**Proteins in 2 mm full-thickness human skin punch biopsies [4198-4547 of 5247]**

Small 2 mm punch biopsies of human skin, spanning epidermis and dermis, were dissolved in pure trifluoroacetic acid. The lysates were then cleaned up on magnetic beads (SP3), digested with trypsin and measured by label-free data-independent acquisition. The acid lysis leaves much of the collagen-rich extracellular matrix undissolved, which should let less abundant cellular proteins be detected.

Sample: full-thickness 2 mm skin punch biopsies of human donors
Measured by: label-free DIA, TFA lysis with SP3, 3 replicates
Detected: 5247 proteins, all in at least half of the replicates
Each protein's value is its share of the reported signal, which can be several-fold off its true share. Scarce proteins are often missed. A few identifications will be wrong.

Gene name,Share (ppm),Seen in
TUT7,5.1,3/3
HDAC6,5.1,3/3
LDB1,5.1,3/3
ELMO1,5.1,3/3
TIGAR,5.1,3/3
RUFY2,5.1,3/3
PBXIP1,5.1,3/3
FCSK,5.1,3/3
PLA2G4E,5.1,3/3
DNAJC17,5.1,3/3
ECE1,5.1,3/3
MRPL49,5.1,3/3
NDUFAF3,5.1,3/3
DDX56,5.1,3/3
TNS2,5.1,3/3
SLC1A5,5.1,3/3
PPP6R3,5.1,3/3
HLA-F,5.1,3/3
FOLR2,5.1,3/3
ROBO1,5.1,3/3
CIAO1,5.1,3/3
USE1,5,3/3
CASP4,5,3/3
CCDC50,5,3/3
MX2,5,3/3
ZC2HC1A,5,3/3
HOOK2,5,3/3
LYAR,5,3/3
CRLF3,5,3/3
SLC30A7,5,3/3
CWC27,5,3/3
TERF2,5,3/3
FAM91A1,5,3/3
UQCRH,5,3/3
DNAAF5,4.9,3/3
CERS3,4.9,3/3
PHIP,4.9,3/3
SEMA4B,4.9,3/3
RING1,4.9,3/3
AIF1L,4.9,3/3
ELOA,4.9,2/3
NGLY1,4.9,3/3
WLS,4.9,3/3
SPAG7,4.9,3/3
TIA1,4.9,3/3
SAP30BP,4.9,3/3
RMC1,4.9,3/3
PELP1,4.9,3/3
UTP14A,4.9,3/3
BMS1,4.9,3/3
GTF3C5,4.8,3/3
RARRES2,4.8,3/3
TRAPPC8,4.8,3/3
GOSR1,4.8,3/3
PDK1,4.8,3/3
LUZP1,4.8,3/3
MFN1,4.8,3/3
ECHDC2,4.8,3/3
APOC1,4.8,3/3
COG1,4.8,3/3
SGK3,4.8,3/3
CRBN,4.8,3/3
STK25,4.8,3/3
PGP,4.8,3/3
SMAD1,4.8,3/3
COL21A1,4.7,3/3
SPG7,4.7,2/3
TOR1B,4.7,3/3
ABCB7,4.7,3/3
PWP1,4.7,3/3
GPKOW,4.7,3/3
GID8,4.7,3/3
DIS3L2,4.7,3/3
AP1S2,4.7,3/3
CYRIA,4.7,3/3
IRF2BP1,4.7,3/3
BYSL,4.7,3/3
SIDT2,4.7,3/3
DYSF,4.7,3/3
DAP3,4.7,3/3
SIRT3,4.6,3/3
ANKRD28,4.6,3/3
SEPTIN1,4.6,3/3
TMEM192,4.6,3/3
BCHE,4.6,3/3
CNOT7,4.6,3/3
TPD52L1,4.6,3/3
RALGAPB,4.6,3/3
OCLN,4.6,3/3
SMPD1,4.6,3/3
DNAJA4,4.6,3/3
ACSS2,4.6,3/3
GPRIN2,4.5,3/3
SLC30A1,4.5,3/3
MRPL19,4.5,3/3
PIGT,4.5,3/3
OSBPL3,4.5,3/3
NOP9,4.5,3/3
FBP1,4.5,3/3
TUBGCP2,4.5,3/3
BPIFC,4.5,3/3
PPHLN1,4.5,3/3
THEM6,4.5,3/3
PHYKPL,4.5,3/3
EI24,4.5,2/3
RPTOR,4.5,3/3
ARK2N,4.5,3/3
PLEKHN1,4.5,3/3
OTUD6B,4.5,3/3
GAB1,4.5,3/3
CNOT10,4.5,3/3
INTS6,4.4,3/3
MAPRE3,4.4,3/3
IMP3,4.4,3/3
MX1,4.4,3/3
TPMT,4.4,3/3
ZNF384,4.4,3/3
PPFIA3,4.4,3/3
STRBP,4.4,3/3
CDC16,4.4,3/3
UBR5,4.4,3/3
AVEN,4.4,3/3
NFATC2,4.4,3/3
HMG20A,4.4,3/3
MOB3A,4.4,3/3
MFF,4.4,3/3
POLR2M,4.4,3/3
MRPS18B,4.4,3/3
UBAP2,4.4,3/3
CLCN7,4.4,3/3
KIAA2013,4.4,3/3
NEFL,4.4,2/3
DHX29,4.4,3/3
SCO2,4.4,3/3
FABP7,4.4,2/3
BNIP1,4.4,3/3
MAK16,4.4,3/3
MAP2K6,4.3,3/3
ALOXE3,4.3,3/3
MAD1L1,4.3,3/3
DIAPH2,4.3,3/3
DHTKD1,4.3,3/3
ARL2BP,4.3,3/3
SYMPK,4.3,3/3
ELP1,4.3,3/3
RFC2,4.3,3/3
STRN4,4.3,3/3
CD93,4.3,3/3
THOC6,4.3,3/3
TOP2A,4.3,3/3
RNF214,4.3,3/3
NOTCH3,4.2,3/3
TTC39C,4.2,3/3
ICAM3,4.2,2/3
PEX19,4.2,3/3
PIK3C3,4.2,3/3
DOCK2,4.2,3/3
PFKFB2,4.2,3/3
COG6,4.2,3/3
ENG,4.2,3/3
CISD3,4.2,3/3
PHF6,4.2,3/3
LARP4B,4.2,3/3
UBAC2,4.2,3/3
USP24,4.2,3/3
SDR39U1,4.2,3/3
DHX36,4.2,3/3
ERGIC3,4.2,2/3
SMARCB1,4.2,3/3
C2orf49,4.2,3/3
KCMF1,4.2,3/3
CLPB,4.2,3/3
CASP8,4.2,3/3
SSC5D,4.1,3/3
AARS2,4.1,3/3
PHAX,4.1,3/3
ZZEF1,4.1,3/3
LRRC17,4.1,3/3
ACOT13,4.1,3/3
PPP2R2D,4.1,3/3
NSMAF,4.1,3/3
MED4,4.1,2/3
EPHB4,4.1,3/3
SMAD4,4.1,3/3
EPB41L4B,4.1,3/3
RTF2,4.1,3/3
PTPRE,4.1,3/3
BAZ1A,4.1,3/3
ARRB2,4.1,3/3
RAVER1,4.1,3/3
RTKN,4.1,3/3
TXNIP,4.1,3/3
ZNF385A,4.1,3/3
NMD3,4,3/3
ZNF512B,4,3/3
WDR37,4,3/3
ELF1,4,3/3
HSD11B1,4,3/3
RBFOX2/RBFOX1,4,3/3
INPP5A,4,3/3
HSF1,4,3/3
HECTD3,4,3/3
PLD2,4,3/3
BORCS7,4,3/3
DNAH17,4,2/3
RILPL1,4,3/3
WDR45,4,3/3
CDK5,4,3/3
TMEM126A,4,3/3
GNA15,4,3/3
RSRC2,4,3/3
RBM7,4,3/3
SCYL2,4,3/3
FRMD6,4,3/3
PANK4,3.9,3/3
KAT8,3.9,3/3
DHX16,3.9,3/3
NMNAT1,3.9,3/3
NGEF,3.9,3/3
EIF4G3,3.9,3/3
COQ6,3.9,3/3
ABHD16A,3.9,3/3
IMPACT,3.9,3/3
TRIM26,3.9,3/3
PLP1,3.9,3/3
CYP2W1,3.9,3/3
PPIP5K2,3.9,3/3
KLF5,3.9,3/3
STK39,3.9,2/3
ARHGAP45,3.9,3/3
TRIP12,3.9,3/3
METTL16,3.9,3/3
EXOSC8,3.9,3/3
ADD2,3.9,3/3
RNF39,3.9,3/3
PTPN21,3.9,3/3
SNTB1,3.8,3/3
LIMCH1,3.8,3/3
DCTPP1,3.8,3/3
CLPTM1L,3.8,3/3
ELAC2,3.8,3/3
FAP,3.8,3/3
NHSL1,3.8,3/3
EMC3,3.8,3/3
ZFYVE21,3.8,3/3
DVL2,3.8,3/3
MPDU1,3.8,3/3
ZMIZ1,3.8,3/3
MPHOSPH10,3.8,3/3
ZNRF2,3.8,3/3
MTFR1L,3.8,3/3
LCLAT1,3.8,3/3
DNTTIP1,3.7,3/3
MPV17,3.7,3/3
RTL8C,3.7,3/3
MAP3K4,3.7,3/3
AGPAT5,3.7,3/3
USP48,3.7,3/3
SMARCC1,3.7,3/3
GCFC2,3.7,2/3
ADGRG1,3.7,3/3
PLCD3,3.7,3/3
GK,3.7,3/3
MTG1,3.7,3/3
ATL1,3.7,3/3
BECN1,3.7,3/3
FAM50A,3.7,3/3
SPATS2,3.7,3/3
DOK2,3.7,3/3
ARHGAP35,3.7,3/3
TSSC4,3.6,2/3
RBM28,3.6,3/3
OCRL,3.6,3/3
OAS3,3.6,3/3
ADAM15,3.6,3/3
ATXN2,3.6,3/3
SIRT5,3.6,3/3
PPP1R10,3.6,3/3
ARMCX1,3.6,3/3
CA9,3.6,3/3
AFTPH,3.6,3/3
CDK1,3.6,3/3
ABI2,3.6,3/3
THOC5,3.6,3/3
WDR26,3.6,3/3
TNPO3,3.6,3/3
STEEP1,3.6,3/3
PAK4,3.6,3/3
MBD1,3.6,3/3
IDUA,3.6,3/3
MRPS2,3.5,3/3
GNL3L,3.5,3/3
CDKN2C,3.5,3/3
BORCS5,3.5,3/3
DCP1A,3.5,3/3
IFITM3,3.5,3/3
MRPL28,3.5,3/3
FAM83F,3.5,3/3
PHF3,3.5,3/3
GGPS1,3.5,3/3
LUC7L,3.5,3/3
CERT1,3.5,3/3
RFC1,3.5,3/3
TRAPPC5,3.5,3/3
PCMTD1,3.5,3/3
GEMIN5,3.5,3/3
INTS14,3.5,3/3
ZNF326,3.5,3/3
FAS,3.5,3/3
MTMR10,3.5,3/3
TGFBRAP1,3.5,3/3
GSDMD,3.5,3/3
ABHD6,3.5,3/3
NIP7,3.4,3/3
FHIP1A,3.4,3/3
BRD3,3.4,3/3
NRF1,3.4,3/3
ENDOG,3.4,3/3
PRPF39,3.4,3/3
TRIM33,3.4,3/3
PSTPIP2,3.4,3/3
BRD1,3.4,3/3
GDPD3,3.4,3/3
NOL9,3.4,3/3
WDR59,3.4,3/3
ABCA12,3.4,3/3
GRAMD4,3.4,3/3
COA3,3.4,3/3
MMAB,3.4,3/3
PPP6R1,3.4,3/3
CORO2A,3.4,3/3
FCN3,3.4,3/3
APOBR,3.4,3/3
PSMG2,3.4,3/3
DCK,3.4,3/3
MRPL45,3.3,3/3
INTS10,3.3,3/3
PIK3CB,3.3,3/3
WDR36,3.3,3/3
RIMOC1,3.3,3/3
SMYD5,3.3,3/3
IFIT5,3.3,3/3
HCCS,3.3,3/3
CDC40,3.3,3/3
MCM3AP,3.3,2/3
LAGE3,3.3,3/3
MTMR2,3.3,3/3
DMAP1,3.3,3/3
PUS1,3.3,3/3
PPP4R2,3.3,3/3